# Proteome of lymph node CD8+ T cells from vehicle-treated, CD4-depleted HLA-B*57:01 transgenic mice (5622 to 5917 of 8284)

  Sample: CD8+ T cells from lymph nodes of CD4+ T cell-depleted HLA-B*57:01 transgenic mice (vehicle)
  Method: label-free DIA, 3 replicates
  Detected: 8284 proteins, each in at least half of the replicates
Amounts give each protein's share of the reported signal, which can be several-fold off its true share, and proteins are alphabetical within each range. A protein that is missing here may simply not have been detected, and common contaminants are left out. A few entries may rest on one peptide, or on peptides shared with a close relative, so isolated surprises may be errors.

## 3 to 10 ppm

| Gene | Accession | Protein |
| --- | --- | --- |
| Aars2 | Q14CH7 | Alanine--tRNA ligase, mitochondrial |
| Aasdhppt | Q9CQF6 | L-aminoadipate-semialdehyde dehydrogenase-phosphopantetheinyl transferase |
| Acbd6 | Q9D061 | Acyl-CoA-binding domain-containing protein 6 |
| Acyp2 | P56375 | Acylphosphatase-2 |
| Afg2b | A0A7N9VSG0 | ATPase family gene 2 protein homolog B |
| Airim | Q499E6 | AFG2-interacting ribosome maturation factor |
| Akip1 | Q9JJR5 | A-kinase-interacting protein 1 |
| Ammecr1l | Q8JZZ6 | AMMECR1-like protein |
| Amy1 | P00687 | Alpha-amylase 1 |
| Ankrd54 | Q91WK7 | Ankyrin repeat domain-containing protein 54 |
| Antkmt | Q501J2 | Adenine nucleotide translocase lysine N-methyltransferase |
| Ap4s1 | Q9WVL1 | AP-4 complex subunit sigma-1 |
| Apobr | Q8VBT6 | Apolipoprotein B receptor |
| Arid5a | Q3U108 | AT-rich interactive domain-containing protein 5A |
| Arl5a | Q80ZU0 | ADP-ribosylation factor-like protein 5A |
| Arxes1/Arxes2 | C0HK79 | Adipocyte-related X-chromosome expressed sequence 1 |
| Asb6 | Q91ZU1 | Ankyrin repeat and SOCS box protein 6 |
| Atf7 | Q8R0S1 | Cyclic AMP-dependent transcription factor ATF-7 |
| Atg2a | Q6P4T0 | Autophagy-related protein 2 homolog A |
| Atp1a4 | Q9WV27 | Sodium/potassium-transporting ATPase subunit alpha-4 |
| Atp6v1f | Q9D1K2 | V-type proton ATPase subunit F |
| Atpaf1 | Q811I0 | ATP synthase mitochondrial F1 complex assembly factor 1 |
| Atraid | Q6PGD0 | All-trans retinoic acid-induced differentiation factor |
| Azi2 | Q9QYP6 | 5-azacytidine-induced protein 2 |
| B3GNT2 | Q9Z222 | N-acetyllactosaminide beta-1,3-N-acetylglucosaminyltransferase 2 |
| Bahd1 | Q497V6 | Bromo adjacent homology domain-containing 1 protein |
| Basp1 | Q91XV3 | Brain acid soluble protein 1 |
| Bcr | Q6PAJ1 | Breakpoint cluster region protein |
| Bdp1 | Q571C7 | Transcription factor TFIIIB component B'' homolog |
| Bltp2 | Q5SYL3 | Bridge-like lipid transfer protein family member 2 |
| C2cd2l | Q80X80 | Phospholipid transfer protein C2CD2L |
| Cab39l | Q9DB16 | Calcium-binding protein 39-like |
| Camlg | P49070 | Guided entry of tail-anchored proteins factor CAMLG |
| Carhsp1 | Q9CR86 | Calcium-regulated heat stable protein 1 |
| Ccdc91 | Q9D8L5 | Coiled-coil domain-containing protein 91 |
| Ccnd2 | P30280 | G1/S-specific cyclin-D2 |
| Cd63 | P41731 | CD63 antigen |
| Cdin1 | Q3U4G0 | CDAN1-interacting nuclease 1 |
| Cdyl | Q9WTK2 | Chromodomain Y-like protein |
| Cebpzos | Q8BTE5 | Protein CEBPZOS |
| Cep164 | Q5DU05 | Centrosomal protein of 164 kDa |
| Cep68 | Q8C0D9 | Centrosomal protein of 68 kDa |
| Ces1c | P23953 | Carboxylesterase 1C |
| Cgref1 | Q8R1U2 | Cell growth regulator with EF hand domain protein 1 |
| Chchd7 | Q8K2Q5 | Coiled-coil-helix-coiled-coil-helix domain-containing protein 7 |
| Chic2 | Q9D9G3 | Cysteine-rich hydrophobic domain-containing protein 2 |
| Chm | Q9QXG2 | Rab proteins geranylgeranyltransferase component A 1 |
| Clcn4 | Q61418 | H(+)/Cl(-) exchange transporter 4 |
| Clip2 | Q9Z0H8 | CAP-Gly domain-containing linker protein 2 |
| Cnot11 | Q9CWN7 | CCR4-NOT transcription complex subunit 11 |
| Cnr2 | P47936 | Cannabinoid receptor 2 |
| Coq10b | Q3THF9 | Coenzyme Q-binding protein COQ10 homolog B, mitochondrial |
| Coq4 | Q8BGB8 | Ubiquinone biosynthesis protein COQ4 homolog, mitochondrial |
| Cracr2a | Q3UP38 | EF-hand calcium-binding domain-containing protein 4B |
| Crebl2 | Q32M00 | cAMP-responsive element-binding protein-like 2 |
| Creg1 | O88668 | Protein CREG1 |
| Creld1 | Q91XD7 | Protein disulfide isomerase Creld1 |
| Ctso | Q8BM88 | Cathepsin O |
| Cxxc5 | Q91WA4 | CXXC-type zinc finger protein 5 |
| Dcaf17 | Q3TUL7 | DDB1- and CUL4-associated factor 17 |
| Dcp1b | Q3U564 | mRNA-decapping enzyme 1B |
| Dennd1a | Q8K382 | DENN domain-containing protein 1A |
| Dennd6a | Q8BH65 | Protein DENND6A |
| Depdc5 | P61460 | GATOR1 complex protein DEPDC5 |
| Dgat1 | Q9Z2A7 | Diacylglycerol O-acyltransferase 1 |
| Dhx40 | Q6PE54 | Probable ATP-dependent RNA helicase DHX40 |
| Dip2b | Q3UH60 | Disco-interacting protein 2 homolog B |
| Dnaaf2 | Q8BPI1 | Protein kintoun |
| Dnajc16 | Q80TN4 | DnaJ homolog subfamily C member 16 |
| Dnmbp | Q6TXD4 | Dynamin-binding protein |
| Donson | Q9QXP4 | Protein downstream neighbor of Son |
| Dvl1 | P51141 | Segment polarity protein dishevelled homolog DVL-1 |
| Dvl3 | Q61062 | Segment polarity protein dishevelled homolog DVL-3 |
| Dync1li2 | Q6PDL0 | Cytoplasmic dynein 1 light intermediate chain 2 |
| Ear2 | P97425 | Eosinophil cationic protein 2 |
| Elovl1 | Q9JLJ5 | Very long chain fatty acid elongase 1 |
| Epm2aip1 | Q8VEH5 | EPM2A-interacting protein 1 |
| Erc1 | Q99MI1 | ELKS/Rab6-interacting/CAST family member 1 |
| Ercc5 | P35689 | DNA excision repair protein ERCC-5 |
| Ero1b | Q8R2E9 | ERO1-like protein beta |
| Esco1 | Q69Z69 | N-acetyltransferase ESCO1 |
| Eurl | Q9D7G4 | Protein EURL homolog |
| Fbxw5 | Q9QXW2 | F-box/WD repeat-containing protein 5 |
| Flywch1 | Q8CI03 | FLYWCH-type zinc finger-containing protein 1 |
| Foxj2 | Q9ES18 | Forkhead box protein J2 |
| Frs2 | Q8C180 | Fibroblast growth factor receptor substrate 2 |
| Ftsj1 | Q8CBC7 | tRNA (cytidine(32)/guanosine(34)-2'-O)-methyltransferase |
| Fuca2 | Q99KR8 | Plasma alpha-L-fucosidase |
| Fuom | Q8R2K1 | Fucose mutarotase |
| Fut7 | Q11131 | Alpha-(1,3)-fucosyltransferase 7 |
| Fzr1 | Q9R1K5 | Fizzy-related protein homolog |
| Gaa | P70699 | Lysosomal alpha-glucosidase |
| Gabarapl2 | P60521 | Gamma-aminobutyric acid receptor-associated protein-like 2 |
| Galnt6 | Q8C7U7 | Polypeptide N-acetylgalactosaminyltransferase 6 |
| Gon4l | Q9DB00 | GON-4-like protein |
| Gorasp1 | Q91X51 | Golgi reassembly-stacking protein 1 |
| Gpam | Q61586 | Glycerol-3-phosphate acyltransferase 1, mitochondrial |
| Gpn2 | Q8VEJ1 | GPN-loop GTPase 2 |
| Gpr108 | Q91WD0 | Protein GPR108 |
| Gpr132 | Q9Z282 | Probable G-protein coupled receptor 132 |
| Gps2 | Q921N8 | G protein pathway suppressor 2 |
| Gramd1b | Q80TI0 | Protein Aster-B |
| Gtpbp10 | Q8K013 | GTP-binding protein 10 |
| Gzf1 | Q4VBD9 | GDNF-inducible zinc finger protein 1 |
| Hax1 | O35387 | HCLS1-associated protein X-1 |
| Hmgcs1 | Q8JZK9 | Hydroxymethylglutaryl-CoA synthase, cytoplasmic |
| Hopx | Q8R1H0 | Homeodomain-only protein |
| Hps1 | O08983 | BLOC-3 complex member HPS1 |
| Hps6 | Q8BLY7 | BLOC-2 complex member HPS6 |
| Hsbp1 | Q9CQZ1 | Heat shock factor-binding protein 1 |
| Hspa1l | P16627 | Heat shock 70 kDa protein 1-like |
| Ift22 | Q9DAI2 | Intraflagellar transport protein 22 homolog |
| Ighg2b | P01867 | Immunoglobulin heavy constant gamma 2B |
| Ino80d | Q66JY2 | INO80 complex subunit D |
| Irak1 | Q62406 | Interleukin-1 receptor-associated kinase 1 |
| Itfg2 | Q91WI7 | KICSTOR complex protein ITFG2 |
| Kansl2 | Q8BQR4 | KAT8 regulatory NSL complex subunit 2 |
| Kcna3 | P16390 | Potassium voltage-gated channel subfamily A member 3 |
| Kcnn4 | O89109 | Intermediate conductance calcium-activated potassium channel protein 4 |
| Kif15 | Q6P9L6 | Kinesin-like protein KIF15 |
| Kif16b | B1AVY7 | Kinesin-like protein KIF16B |
| Kif2c | Q922S8 | Kinesin-like protein KIF2C |
| Kptn | Q8VCX6 | KICSTOR complex protein kaptin |
| Ktn1 | Q61595 | Kinectin |
| L2hgdh | Q91YP0 | L-2-hydroxyglutarate dehydrogenase, mitochondrial |
| Lats1 | Q8BYR2 | Serine/threonine-protein kinase LATS1 |
| Lats2 | Q7TSJ6 | Serine/threonine-protein kinase LATS2 |
| Ldb1 | P70662 | LIM domain-binding protein 1 |
| Lipe | P54310 | Hormone-sensitive lipase |
| Litaf | Q9JLJ0 | Lipopolysaccharide-induced tumor necrosis factor-alpha factor homolog |
| Lmtk2 | Q3TYD6 | Serine/threonine-protein kinase LMTK2 |
| Lrrc14 | Q8VC16 | Leucine-rich repeat-containing protein 14 |
| Lrrc8a | Q80WG5 | Volume-regulated anion channel subunit LRRC8A |
| Lrsam1 | Q80ZI6 | E3 ubiquitin-protein ligase LRSAM1 |
| Lsm10 | Q8QZX5 | U7 snRNA-associated Sm-like protein LSm10 |
| Lysmd1 | Q9D0E3 | LysM and putative peptidoglycan-binding domain-containing protein 1 |
| Manea | Q6NXH2 | Glycoprotein endo-alpha-1,2-mannosidase |
| Map2k3 | O09110 | Dual specificity mitogen-activated protein kinase kinase 3 |
| Map3k11 | Q80XI6 | Mitogen-activated protein kinase kinase kinase 11 |
| Marcks | P26645 | Myristoylated alanine-rich C-kinase substrate |
| Mbip | Q99LQ1 | MAP3K12-binding inhibitory protein 1 |
| Mcee | Q9D1I5 | Methylmalonyl-CoA epimerase, mitochondrial |
| Med26 | Q7TN02 | Mediator of RNA polymerase II transcription subunit 26 |
| Med29 | Q9DB91 | Mediator of RNA polymerase II transcription subunit 29 |
| Med31 | Q9CXU1 | Mediator of RNA polymerase II transcription subunit 31 |
| Micu1 | Q8VCX5 | Calcium uptake protein 1, mitochondrial |
| Minpp1 | Q9Z2L6 | Multiple inositol polyphosphate phosphatase 1 |
| Mob3c | Q8BJG4 | MOB kinase activator 3C |
| Mpp7 | Q8BVD5 | MAGUK p55 subfamily member 7 |
| Mrm1 | Q99J25 | rRNA methyltransferase 1, mitochondrial |
| Mrpl51 | Q9CPY1 | Large ribosomal subunit protein mL51 |
| Mrps33 | Q9D2R8 | Small ribosomal subunit protein mS33 |
| Msmo1 | Q9CRA4 | Methylsterol monooxygenase 1 |
| Mthfsd | Q3URQ7 | Methenyltetrahydrofolate synthase domain-containing protein |
| Mtmr10 | Q7TPM9 | Myotubularin-related protein 10 |
| Mug1 | P28665 | Murinoglobulin-1 |
| Myh11 | O08638 | Myosin-11 |
| Myo1e | E9Q634 | Unconventional myosin-Ie |
| Naa38 | Q9D2U5 | N-alpha-acetyltransferase 38, NatC auxiliary subunit |
| Nck2 | O55033 | Cytoplasmic protein NCK2 |
| Nckap1 | P28660 | Nck-associated protein 1 |
| Ncoa7 | Q6DFV7 | Nuclear receptor coactivator 7 |
| Ndfip1 | Q8R0W6 | NEDD4 family-interacting protein 1 |
| Ndufaf6 | A2AIL4 | NADH dehydrogenase (ubiquinone) complex I, assembly factor 6 |
| Nefh | P19246 | Neurofilament heavy polypeptide |
| Nek1 | P51954 | Serine/threonine-protein kinase Nek1 |
| Ngrn | Q99KS2 | Neugrin |
| Nmnat1 | Q9EPA7 | Nicotinamide/nicotinic acid mononucleotide adenylyltransferase 1 |
| Npat | Q8BMA5 | Protein NPAT |
| Nr1h2 | Q60644 | Oxysterols receptor LXR-beta |
| Nudt13 | Q8JZU0 | NAD(P)H pyrophosphatase NUDT13, mitochondrial |
| Oma1 | Q9D8H7 | Metalloendopeptidase OMA1, mitochondrial |
| Osbpl2 | Q8BX94 | Oxysterol-binding protein-related protein 2 |
| P04212 | P04212 | T-cell receptor beta chain V region LB2 |
| P33monox | Q9DBN4 | Putative monooxygenase p33MONOX |
| Pabir1 | Q9DB52 | P2R1A-PPP2R2A-interacting phosphatase regulator 1 |
| Pakap | O54931 | PALM2-AKAP2 fusion protein |
| Parp16 | Q7TMM8 | Protein mono-ADP-ribosyltransferase PARP16 |
| Pbxip1 | Q3TVI8 | Pre-B-cell leukemia transcription factor-interacting protein 1 |
| Pcgf5 | Q3UK78 | Polycomb group RING finger protein 5 |
| Pclaf | Q9CQX4 | PCNA-associated factor |
| Pdcd2l | Q8C5N5 | Programmed cell death protein 2-like |
| Pdcl | Q9DBX2 | Phosducin-like protein |
| Peak1 | Q69Z38 | Inactive tyrosine-protein kinase PEAK1 |
| Pgk2 | P09041 | Phosphoglycerate kinase 2 |
| Pgs1 | Q8BHF7 | CDP-diacylglycerol--glycerol-3-phosphate 3-phosphatidyltransferase, mitochondrial |
| Phf21a | Q6ZPK0 | PHD finger protein 21A |
| Pikfyve | Q9Z1T6 | 1-phosphatidylinositol 3-phosphate 5-kinase |
| Plekhm1 | Q7TSI1 | Pleckstrin homology domain-containing family M member 1 |
| Plod3 | Q9R0E1 | Multifunctional procollagen lysine hydroxylase and glycosyltransferase LH3 |
| Pole2 | O54956 | DNA polymerase epsilon subunit 2 |
| Polk | Q9QUG2 | DNA polymerase kappa |
| Polrmt | Q8BKF1 | DNA-directed RNA polymerase, mitochondrial |
| Pomgnt1 | Q91X88 | Protein O-linked-mannose beta-1,2-N-acetylglucosaminyltransferase 1 |
| Pomt1 | Q8R2R1 | Protein O-mannosyl-transferase 1 |
| Ppcdc | Q8BZB2 | Phosphopantothenoylcysteine decarboxylase |
| Prkci | Q62074 | Protein kinase C iota type |
| Prmt6 | Q6NZB1 | Protein arginine N-methyltransferase 6 |
| Proser1 | Q5PRE5 | Proline and serine-rich protein 1 |
| Prr3 | Q811B5 | Proline-rich protein 3 |
| Prss23 | Q9D6X6 | Serine protease 23 |
| Ptdss2 | Q9Z1X2 | Phosphatidylserine synthase 2 |
| Ptk2 | P34152 | Focal adhesion kinase 1 |
| Ptpre | P49446 | Receptor-type tyrosine-protein phosphatase epsilon |
| Ptrh1 | Q8BW00 | Probable peptidyl-tRNA hydrolase |
| Pzp | Q61838 | Pregnancy zone protein |
| Q91WE4 | Q91WE4 | UPF0729 protein C18orf32 homolog |
| Qpctl | Q8BH73 | Glutaminyl-peptide cyclotransferase-like protein |
| Rad51ap1 | Q8C551 | RAD51-associated protein 1 |
| Ralb | Q9JIW9 | Ras-related protein Ral-B |
| Rapgef2 | Q8CHG7 | Rap guanine nucleotide exchange factor 2 |
| Rasgrp1 | Q9Z1S3 | RAS guanyl-releasing protein 1 |
| Rbm15b | Q6PHZ5 | Putative RNA-binding protein 15B |
| Rbsn | Q80Y56 | Rabenosyn-5 |
| Rchy1 | Q9CR50 | RING finger and CHY zinc finger domain-containing protein 1 |
| Reep3 | Q99KK1 | Receptor expression-enhancing protein 3 |
| Resf1 | Q5DTW7 | Retroelement silencing factor 1 |
| Rest | Q8VIG1 | RE1-silencing transcription factor |
| Rfx7 | F8VPJ6 | DNA-binding protein RFX7 |
| Rgl2 | Q61193 | Ral guanine nucleotide dissociation stimulator-like 2 |
| Rhbdf2 | Q80WQ6 | Inactive rhomboid protein 2 |
| Rnf123 | Q5XPI3 | E3 ubiquitin-protein ligase RNF123 |
| Rragb | Q6NTA4 | Ras-related GTP-binding protein B |
| Rrm2 | P11157 | Ribonucleoside-diphosphate reductase subunit M2 |
| Rttn | Q8R4Y8 | Rotatin |
| Rwdd2b | Q99M03 | RWD domain-containing protein 2B |
| S100a6 | P14069 | Protein S100-A6 |
| Samsn1 | P57725 | SAM domain-containing protein SAMSN-1 |
| Sbno2 | Q7TNB8 | Protein strawberry notch homolog 2 |
| Scn2b | Q56A07 | Sodium channel regulatory subunit beta-2 |
| Sdf4 | Q61112 | 45 kDa calcium-binding protein |
| Secisbp2l | Q6A098 | Selenocysteine insertion sequence-binding protein 2-like |
| Serpinb1b | Q8VHP7 | Leukocyte elastase inhibitor B |
| Siah1a | P61092 | E3 ubiquitin-protein ligase SIAH1A |
| Sil1 | Q9EPK6 | Nucleotide exchange factor SIL1 |
| Sirpa | P97797 | Tyrosine-protein phosphatase non-receptor type substrate 1 |
| Slc35a2 | Q9R0M8 | UDP-galactose translocator |
| Slc38a1 | Q8K2P7 | Sodium-coupled neutral amino acid symporter 1 |
| Slc41a3 | Q921R8 | Solute carrier family 41 member 3 |
| Slc9a6 | A1L3P4 | Sodium/hydrogen exchanger 6 |
| Slfn2 | Q9Z0I6 | Schlafen family member 2 |
| Smn1 | P97801 | Survival motor neuron protein |
| Snx11 | Q91WL6 | Sorting nexin-11 |
| Spns1 | Q8R0G7 | Protein spinster homolog 1 |
| Srp19 | Q9D7A6 | Signal recognition particle 19 kDa protein |
| St3gal1 | P54751 | CMP-N-acetylneuraminate-beta-galactosamide-alpha-2,3-sialyltransferase 1 |
| Stard3 | Q61542 | StAR-related lipid transfer protein 3 |
| Stard7 | Q8R1R3 | StAR-related lipid transfer protein 7, mitochondrial |
| Syk | P48025 | Tyrosine-protein kinase SYK |
| Synj2 | Q9D2G5 | Synaptojanin-2 |
| Sytl2 | Q99N50 | Synaptotagmin-like protein 2 |
| Tab2 | Q99K90 | TGF-beta-activated kinase 1 and MAP3K7-binding protein 2 |
| Tarbp2 | P97473 | RISC-loading complex subunit TARBP2 |
| Tars3 | Q8BLY2 | Threonine--tRNA ligase 2, cytoplasmic |
| Tbc1d20 | Q9D9I4 | TBC1 domain family member 20 |
| Tinf2 | Q9QXG9 | TERF1-interacting nuclear factor 2 |
| Tle5 | P63002 | TLE family member 5 |
| Tmed1 | Q3V009 | Transmembrane emp24 domain-containing protein 1 |
| Tmem185a | A2AF53 | Transmembrane protein 185A |
| Tmem39b | Q810L4 | Transmembrane protein 39B |
| Tmf1 | B9EKI3 | TATA element modulatory factor |
| Tmod2 | Q9JKK7 | Tropomodulin-2 |
| Tnfrsf26 | P83626 | Tumor necrosis factor receptor superfamily member 26 |
| Tollip | Q9QZ06 | Toll-interacting protein |
| Top3a | O70157 | DNA topoisomerase 3-alpha |
| Tpcn1 | Q9EQJ0 | Two pore calcium channel protein 1 |
| Tpk1 | Q9R0M5 | Thiamine pyrophosphokinase 1 |
| Tppp | Q7TQD2 | Tubulin polymerization-promoting protein |
| Trappc5 | Q9CQA1 | Trafficking protein particle complex subunit 5 |
| Trim41 | Q5NCC3 | E3 ubiquitin-protein ligase TRIM41 |
| Triobp | Q99KW3 | TRIO and F-actin-binding protein |
| Trmo | Q562D6 | tRNA (adenine(37)-N6)-methyltransferase |
| Ttc9c | Q810A3 | Tetratricopeptide repeat protein 9C |
| Ttk | P35761 | Dual specificity protein kinase TTK |
| Tvp23b | Q9D8T4 | Golgi apparatus membrane protein TVP23 homolog B |
| Ubald1 | Q6P3B2 | UBA-like domain-containing protein 1 |
| Ube3b | Q9ES34 | Ubiquitin-protein ligase E3B |
| Ubl3 | Q9Z2M6 | Ubiquitin-like protein 3 |
| Urgcp | Q5NCI0 | Up-regulator of cell proliferation |
| Vamp4 | O70480 | Vesicle-associated membrane protein 4 |
| Vamp8 | O70404 | Vesicle-associated membrane protein 8 |
| Vps13b | Q80TY5 | Intermembrane lipid transfer protein VPS13B |
| Vps37a | Q8CHS8 | Vacuolar protein sorting-associated protein 37A |
| Vps8 | Q0P5W1 | Vacuolar protein sorting-associated protein 8 homolog |
| Wdr41 | Q3UDP0 | WD repeat-containing protein 41 |
| Wdr45b | Q9CR39 | WD repeat domain phosphoinositide-interacting protein 3 |
| Wdr7 | Q920I9 | WD repeat-containing protein 7 |
| Wdtc1 | Q80ZK9 | WD and tetratricopeptide repeats protein 1 |
| Yif1a | Q91XB7 | Protein YIF1A |
| Zdhhc17 | Q80TN5 | Palmitoyltransferase ZDHHC17 |
| Zfp809 | G3X9G7 | Zinc finger protein 809 |
| Znf263 | Q8CF60 | Zinc finger protein 263 |
| Znf346 | Q9R0B7 | Zinc finger protein 346 |
| Zscan26 | Q5RJ54 | Zinc finger and SCAN domain-containing protein 26 |
| Zswim8 | Q3UHH1 | Zinc finger SWIM domain-containing protein 8 |
| Zwilch | Q8R060 | Protein zwilch homolog |